**BT_4560 – FAD:protein FMN transferase (EC 2.7.1.180) (Flavin transferase) in Bacteroides thetaiotaomicron**

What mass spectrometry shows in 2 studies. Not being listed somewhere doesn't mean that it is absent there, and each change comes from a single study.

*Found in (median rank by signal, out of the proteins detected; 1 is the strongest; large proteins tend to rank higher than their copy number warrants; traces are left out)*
  cultured cells: no. 1300 of 2200 (1 study)

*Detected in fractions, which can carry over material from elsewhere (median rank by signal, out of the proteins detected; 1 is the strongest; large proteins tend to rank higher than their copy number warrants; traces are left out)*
  cultured cells, membranes: no. 580 of 3200 (1 study)

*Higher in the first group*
  rokA deletion in ppGpp0 background vs ppGpp0 alone, in whole cells of Bacteroides thetaiotaomicron VPI-5482: 1.6× (n=6)